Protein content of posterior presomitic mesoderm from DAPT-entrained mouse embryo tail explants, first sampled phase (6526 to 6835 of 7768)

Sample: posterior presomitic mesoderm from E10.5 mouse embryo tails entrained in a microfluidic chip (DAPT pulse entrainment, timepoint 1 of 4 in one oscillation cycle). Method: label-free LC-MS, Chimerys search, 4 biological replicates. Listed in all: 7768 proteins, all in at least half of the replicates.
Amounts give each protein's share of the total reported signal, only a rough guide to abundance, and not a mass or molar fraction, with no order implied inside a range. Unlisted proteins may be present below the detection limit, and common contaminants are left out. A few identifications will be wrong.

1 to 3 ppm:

| gene | protein |
| --- | --- |
| 1110065P20Rik | RIKEN cDNA 1110065P20 gene |
| 2610044O15Rik8 | RIKEN cDNA 2610044O15 gene |
| Abcc4 | ATP-binding cassette, sub-family C (CFTR/MRP), member 4 |
| Abhd6 | Monoacylglycerol lipase ABHD6 |
| Acbd5 | Acbd5 protein |
| Acd | Adrenocortical dysplasia |
| Acox3 | Peroxisomal acyl-coenzyme A oxidase 3 |
| Acvr1b | Activin receptor type-1B |
| Adarb1 | Double-stranded RNA-specific editase 1 |
| Adat2 | tRNA-specific adenosine deaminase 2 |
| Agpat3 | Putative uncharacterized protein |
| Alg9 | Alpha-1,2-mannosyltransferase ALG9 |
| Alkbh4 | Alpha-ketoglutarate-dependent dioxygenase alkB homolog 4 |
| Ank1 | Ankyrin-1 |
| Ankmy2 | Ankyrin repeat and MYND domain-containing protein 2 |
| Ankrd40 | Ankyrin repeat domain-containing protein 40 |
| Ap4e1 | AP-4 complex subunit epsilon-1 |
| Apba3 | Amyloid-beta A4 precursor protein-binding family A member 3 |
| Apcdd1 | Protein APCDD1 |
| Arf2 | ADP-ribosylation factor 2 |
| Arhgap11a | Rho GTPase-activating protein 11A |
| Arhgef18 | Rho guanine nucleotide exchange factor 18 |
| Armc9 | LisH domain-containing protein ARMC9 |
| Arsa | Arylsulfatase A |
| Atp8a1 | Phospholipid-transporting ATPase |
| Atp9a | Phospholipid-transporting ATPase |
| B130016D09Rik | Beta-retroviral matrix protein domain-containing protein |
| Bbip1 | BBSome-interacting protein 1 |
| Bbx | HMG box transcription factor BBX |
| Bclaf3 | BCLAF1 and THRAP3 family member 3 |
| Bet1l | BET1-like protein |
| Bnip3l | Putative uncharacterized protein |
| Borcs6 | BLOC-1-related complex subunit 6 |
| Brwd3 | Bromodomain and WD repeat-containing protein 3 |
| Btbd9 | Putative uncharacterized protein |
| Cab39l | Calcium-binding protein 39-like |
| Camkk1 | Calcium/calmodulin-dependent protein kinase kinase 1 |
| Capn7 | Calpain-7 |
| Cbr2 | Carbonyl reductase 2, isoform CRA_b |
| Cbx8 | Chromobox protein homolog 8 |
| Ccdc91 | Coiled-coil domain-containing protein 91 |
| Ccnc | Ccnc protein |
| Ccnd2 | G1/S-specific cyclin-D2 |
| Cd40 | Tumor necrosis factor receptor superfamily member 5 |
| Cdc42ep3 | Cdc42 effector protein 3 |
| Cdin1 | CDNA sequence BC052040 |
| Cdip1 | Cell death-inducing p53-target protein 1 |
| Cdpf1 | Cysteine-rich DPF motif domain-containing protein 1 |
| Cdr2l | Cdr2l protein |
| Cebpzos | Protein CEBPZOS |
| Cep250 | Centrosome-associated protein CEP250 |
| Cep41 | Centrosomal protein of 41 kDa |
| Cept1 | Choline/ethanolaminephosphotransferase 1 |
| Chic2 | Cysteine-rich hydrophobic domain-containing protein 2 |
| Clcn4 | H(+)/Cl(-) exchange transporter 4 |
| Cldn9 | Claudin-9 |
| Cluap1 | Clusterin-associated protein 1 |
| Col3a1 | MKIAA4231 protein |
| COX1 | Cytochrome c oxidase subunit 1 |
| Cox19 | Cytochrome c oxidase assembly protein COX19 |
| Cox7c | Cytochrome c oxidase subunit 7C, mitochondrial |
| Cplane1 | Ciliogenesis and planar polarity effector 1 |
| Crtc1 | CREB-regulated transcription coactivator 1 |
| Crtc2 | CREB-regulated transcription coactivator 2 |
| Cry1 | Cryptochrome-1 |
| Ctdsp1 | CTD (Carboxy-terminal domain, RNA polymerase II, polypeptide A) small phosphatase 1 |
| D030056L22Rik | Uncharacterized protein |
| D3Ertd751e | UPF0462 protein C4orf33 homolog |
| Dcun1d4 | DCN1-like protein |
| Ddx59 | Probable ATP-dependent RNA helicase DDX59 |
| Dennd1a | DENN domain-containing protein 1A |
| Dgcr6 | Protein DGCR6 |
| Dmwd | Dystrophia myotonica WD repeat-containing protein |
| Dnaaf3 | Dynein axonemal assembly factor 3 |
| Dnajb8 | DnaJ homolog subfamily B member 8 |
| Dnajc16 | DnaJ homolog subfamily C member 16 |
| Dus1l | tRNA-dihydrouridine(16/17) synthase |
| Dus2 | Dihydrouridine synthase 2-like (SMM1, S. cerevisiae) |
| E2f3 | Putative uncharacterized protein |
| Ebag9 | Receptor-binding cancer antigen expressed on SiSo cells |
| Ecm1 | Extracellular matrix protein 1 |
| Ehd3 | EH domain-containing protein 3 |
| Elf1 | E74-like factor 1 |
| Entpd5 | Ectonucleoside triphosphate diphosphohydrolase 5 |
| Esrp2 | Epithelial splicing regulatory protein 2 |
| Exd2 | Putative uncharacterized protein |
| Exo1 | Exonuclease 1 |
| Faap100 | Fanconi anemia core complex-associated protein 100 |
| Fam76a | Protein FAM76A |
| Farp2 | FERM, ARHGEF and pleckstrin domain-containing protein 2 |
| Fem1c | Fem-1 homolog c (C.elegans) |
| Fmc1 | Protein FMC1 homolog |
| Fundc2 | FUN14 domain-containing protein 2 |
| Fzd10 | Frizzled-10 like protein |
| Fzd3 | Frizzled-3 |
| G2e3 | G2/M phase-specific E3 ubiquitin-protein ligase |
| Gapd | Glyceraldehyde-3-phosphate-dehydrogenase |
| Gdf10 | Putative uncharacterized protein |
| Get1 | Guided entry of tail-anchored proteins factor 1 |
| Gid4 | Glucose-induced degradation protein 4 homolog |
| Gnb4 | Guanine nucleotide-binding protein subunit beta-4 |
| Golga1 | Golgin subfamily A member 1 |
| Gpat3 | Glycerol-3-phosphate acyltransferase 3 |
| Gpx2 | Glutathione peroxidase |
| Grhl2 | Grainyhead-like protein 2 homolog |
| Gstcd | Glutathione S-transferase C-terminal domain-containing protein |
| Gtf2a1 | Gtf2a1 protein |
| Gtf2ird1 | General transcription factor II-I repeat domain-containing protein 1 |
| Gtpbp2 | GTP-binding protein 2 |
| H2-K1 | H-2 class I histocompatibility antigen, K-B alpha chain |
| Hacd2 | Very-long-chain (3R)-3-hydroxyacyl-CoA dehydratase 2 |
| Haus2 | HAUS augmin-like complex subunit 2 |
| Hlcs | Biotin--protein ligase |
| Hoxa10 | Homeobox protein Hox-A10 |
| Hoxd10 | Homeobox protein Hox-D10 |
| Hrob | Homologous recombination OB-fold protein |
| Ifrd1 | Interferon-related developmental regulator 1 |
| Ift46 | Intraflagellar transport protein 46 homolog |
| Ighg | Ighg protein |
| Ino80 | Chromatin-remodeling ATPase INO80 |
| Inpp4a | Type I inositol 3,4-bisphosphate 4-phosphatase |
| Ipo13 | Importin-13 |
| Itfg1 | T-cell immunomodulatory protein |
| Itpr3 | Inositol 1,4,5-trisphosphate-gated calcium channel ITPR3 |
| Itprid2 | Protein ITPRID2 |
| Jmjd4 | 2-oxoglutarate and iron-dependent oxygenase JMJD4 |
| Kidins220 | Kinase D-interacting substrate 220 |
| Klf12 | Krueppel-like factor 12 |
| Ldlrad3 | Low density lipoprotein receptor class A domain containing 3 |
| Lifr | Leukemia inhibitory factor receptor |
| Lipe | Hormone-sensitive lipase |
| Lrr1 | Leucine-rich repeat protein 1 |
| Lrrn1 | Leucine-rich repeat neuronal protein 1 |
| Lzts1 | Leucine zipper, putative tumor suppressor 1 |
| Malt1 | Mucosa-associated lymphoid tissue lymphoma translocation protein 1 homolog |
| Manea | Glycoprotein endo-alpha-1,2-mannosidase |
| Mbnl2 | Muscleblind-like protein 2 |
| Mcur1 | Mitochondrial calcium uniporter regulator 1 |
| Med7 | Mediator of RNA polymerase II transcription subunit 7 |
| Megf6 | Multiple epidermal growth factor-like domains protein 6 |
| Mettl17 | Methyltransferase-like protein 17, mitochondrial |
| Mettl18 | Histidine protein methyltransferase 1 homolog |
| Midn | Midnolin |
| Mindy3 | Ubiquitin carboxyl-terminal hydrolase MINDY-3 |
| Mis18a | Protein Mis18-alpha |
| mKIAA0024 | MKIAA0024 protein |
| mKIAA0646 | MKIAA0646 protein |
| Mlx | MAX-like protein X, isoform CRA_b |
| Mlxip | MLX interacting protein, isoform CRA_a |
| Mob3b | Putative uncharacterized protein |
| Moxd1 | DBH-like monooxygenase protein 1 |
| Mrpl42 | Large ribosomal subunit protein mL42 |
| Mrpl54 | Large ribosomal subunit protein mL54 |
| Msl3 | MSL complex subunit 3 |
| Msrb2 | Methionine-R-sulfoxide reductase B2, mitochondrial |
| Msx1 | Homeobox protein MSX-1 |
| Mt3 | Metallothionein-3 |
| Mterf2 | Transcription termination factor 2, mitochondrial |
| Mtg1 | Mitochondrial ribosome-associated GTPase 1 |
| Myd88 | Myeloid differentiation primary response protein MyD88 |
| Myl10 | Myosin regulatory light chain 10 |
| Mylk | Myosin light chain kinase, smooth muscle |
| Myo7a | Unconventional myosin-VIIa |
| Nagpa | Putative uncharacterized protein |
| Nat2 | Arylamine N-acetyltransferase 2 |
| Nccrp1 | F-box only protein 50 |
| Ncf2 | Neutrophil cytosol factor 2 |
| ND4 | NADH-ubiquinone oxidoreductase chain 4 |
| Ndfip2 | NEDD4 family-interacting protein 2 |
| Nfkbib | NF-kappa-B inhibitor beta |
| Nova2 | RNA-binding protein Nova-2 |
| Nr2c2 | Nuclear receptor subfamily 2 group C member 2 |
| Nudt12 | NAD-capped RNA hydrolase NUDT12 |
| Nudt17 | m7GpppN-mRNA hydrolase NUDT17 |
| Ofd1 | Oral-facial-digital syndrome 1 gene homolog (Human) |
| P33monox | Putative monooxygenase p33MONOX |
| Pabir1 | P2R1A-PPP2R2A-interacting phosphatase regulator 1 |
| Pagr1a | PAXIP1-associated glutamate-rich protein 1A |
| Pax2 | Paired box gene 2 |
| Pcdh1 | Protocadherin 1 |
| Pcgf1 | Polycomb group RING finger protein 1 |
| Pctp | Phosphatidylcholine transfer protein |
| Peli3 | E3 ubiquitin-protein ligase pellino homolog 3 |
| Per1 | MKIAA0482 protein |
| Pitpnc1 | Cytoplasmic phosphatidylinositol transfer protein 1 |
| Pla2g12a | Putative uncharacterized protein |
| Plagl2 | MKIAA0198 protein |
| Plekhf1 | Pleckstrin homology domain-containing family F member 1 |
| Plpp3 | Phospholipid phosphatase 3 |
| Plvap | Plasmalemma vesicle associated protein |
| Pptc7 | Protein phosphatase PTC7 homolog |
| Prex2 | Phosphatidylinositol 3,4,5-trisphosphate-dependent Rac exchanger 2 protein |
| Prkg1 | cGMP-dependent protein kinase 1 |
| Prmt6 | Protein arginine N-methyltransferase 6 |
| Prr14 | Proline-rich protein 14 |
| Psmb10 | Proteasome subunit beta type-10 |
| Ptpn21 | Tyrosine-protein phosphatase non-receptor type |
| Ptprz1 | Receptor-type tyrosine-protein phosphatase zeta |
| Pttg1 | Securin |
| Q3TKD9 | ATP synthase subunit a |
| Rab19 | Ras-related protein Rab-19 |
| Rad54l | DNA repair and recombination protein RAD54-like |
| Ranbp6 | Ran-binding protein 6 |
| Rasal2 | RAS protein activator-like 2 |
| Rasip1 | Ras interacting protein 1 |
| Rassf8 | Ras association domain-containing protein 8 |
| Rflnb | Refilin-B |
| Rfwd3 | E3 ubiquitin-protein ligase RFWD3 |
| Rfxap | Regulatory factor X-associated protein |
| Rgl3 | Ral guanine nucleotide dissociation stimulator-like 3 |
| Rgs3 | Regulator of G-protein signaling 3 |
| Rin2 | Ras and Rab interactor 2 |
| Rmc1 | Putative uncharacterized protein |
| Rnf121 | E3 ubiquitin ligase Rnf121 |
| Rnf181 | E3 ubiquitin-protein ligase RNF181 |
| Rnf5 | E3 ubiquitin-protein ligase RNF5 |
| Rpgr | X-linked retinitis pigmentosa GTPase regulator |
| Rpp14 | Ribonuclease P protein subunit p14 |
| Rps6ka6 | Ribosomal protein S6 kinase |
| Rrad | GTP-binding protein RAD |
| Rragd | Ras-related GTP-binding protein D |
| Sacs | Sacsin |
| Samtor | S-adenosylmethionine sensor upstream of mTORC1 |
| Saysd1 | SAYSvFN domain-containing protein 1 |
| Scaper | S phase cyclin A-associated protein in the ER |
| Sdhaf4 | Succinate dehydrogenase assembly factor 4, mitochondrial |
| Sdr39u1 | Epimerase family protein SDR39U1 |
| Sdsl | Serine dehydratase-like |
| Sec22a | SEC22 vesicle trafficking protein homologe A (S. cerevisiae) |
| Senp2 | Sentrin-specific protease 2 |
| Serac1 | Protein SERAC1 |
| Serhl | Putative uncharacterized protein |
| Sfmbt1 | Scm-like with four MBT domains protein 1 |
| Sft2d3 | Vesicle transport protein SFT2C |
| Sgtb | Small glutamine-rich tetratricopeptide repeat-containing protein beta |
| Sh2d4a | SH2 domain-containing protein 4A |
| Slc1a3 | Excitatory amino acid transporter 1 |
| Slc20a2 | Sodium-dependent phosphate transporter 2 |
| Slc25a15 | Putative uncharacterized protein |
| Slc25a17 | Peroxisomal membrane protein PMP34 |
| Slc25a46 | Mitochondrial outer membrane protein SLC25A46 |
| Slc30a1 | Proton-coupled zinc antiporter SLC30A1 |
| Slc31a1 | Putative uncharacterized protein |
| Slc8a2 | Sodium/calcium exchanger 2 |
| Smim26 | Gene model 561, (NCBI) |
| Snx7 | Sorting nexin-7 |
| Sos2 | Son of sevenless homolog 2 |
| Sox5 | SRY-box containing gene 5, isoform CRA_b |
| Sox9 | MKIAA4243 protein |
| Spin4 | Spindlin-4 |
| Spns1 | Protein spinster homolog 1 |
| St3gal2 | CMP-N-acetylneuraminate-beta-galactosamide-alpha-2,3-sialyltransferase 2 |
| Stx17 | Syntaxin-17 |
| Suox | Sulfite oxidase, mitochondrial |
| Tapt1 | Transmembrane anterior posterior transformation protein 1 |
| Tbc1d16 | TBC1 domain family, member 16 |
| Tbc1d22b | TBC1 domain family, member 22B |
| Tbc1d9b | TBC1 domain family member 9B |
| Tceanc2 | Transcription elongation factor A N-terminal and central domain-containing protein 2 |
| Tcirg1 | V-type proton ATPase subunit a |
| Tcp-1 | T-complex polypeptide 1 |
| Thnsl1 | Threonine synthase-like 1 |
| Thsd4 | Thrombospondin type-1 domain-containing protein 4 |
| Thtpa | Thiamine-triphosphatase |
| Ticrr | Treslin |
| Tmem126b | Complex I assembly factor TMEM126B, mitochondrial |
| Tmem129 | E3 ubiquitin-protein ligase TM129 |
| Tmem147 | Transmembrane protein 147 |
| Tmem35a | Novel acetylcholine receptor chaperone |
| Tmem87b | Transmembrane protein 87B |
| Tmem98 | Transmembrane protein 98 |
| Tram1 | Translocating chain-associated membrane protein |
| Trim36 | E3 ubiquitin-protein ligase Trim36 |
| Trmt44 | Probable tRNA (uracil-O(2)-)-methyltransferase |
| Ttc7b | Tetratricopeptide repeat protein 7B |
| Tubgcp5 | Gamma-tubulin complex component 5 |
| Txnl4b | Thioredoxin-like protein 4B |
| Ube2b | Ubiquitin-conjugating enzyme E2 B |
| Ube2j1 | Putative uncharacterized protein |
| Usp37 | Ubiquitin carboxyl-terminal hydrolase 37 |
| Uxt | Protein UXT |
| Vamp8 | Vesicle-associated membrane protein 8 |
| Vangl1 | Vang-like protein 1 |
| Vash1 | Tubulinyl-Tyr carboxypeptidase 1 |
| Vav2 | Guanine nucleotide exchange factor VAV2 |
| Vav3 | Guanine nucleotide exchange factor VAV3 |
| Vmp1 | Vacuole membrane protein 1 |
| Vps37a | Vacuolar protein sorting-associated protein 37A |
| Wdr53 | WD repeat-containing protein 53 |
| Wdr90 | WD repeat-containing protein 90 |
| Wnt5b | Protein Wnt |
| Zbtb10 | Zinc finger and BTB domain-containing 10 |
| Zbtb18 | Zinc finger and BTB domain-containing protein 18 |
| Zbtb39 | Zinc finger and BTB domain containing 39 |
| Zcchc24 | Zinc finger CCHC domain-containing protein 24 |
| Zfand2b | AN1-type zinc finger protein 2B |
| Zfp346 | Zinc finger protein 346 |
| Zfp386 | MKIAA4205 protein |
| Zfp433 | Zinc finger protein 433 |
| Zfp647 | KRAB zinc-finger protein |
| Zfp664 | Zinc finger protein 664 |
| Zfp68 | Zinc finger protein 68 |
| Zfp729a | Zinc finger protein 729a |
| Zfp809 | Zinc finger protein 809 |
| Zfp84 | Zinc finger protein 84 |
| Zfp866 | Zinc finger protein 866 |
| Zfp87 | MCG140700, isoform CRA_c |
| Zfp947 | Predicted gene, EG210853 |
| Zmym5 | Zinc finger MYM-type protein 5 |
| Znf346 | Zinc finger protein 346 |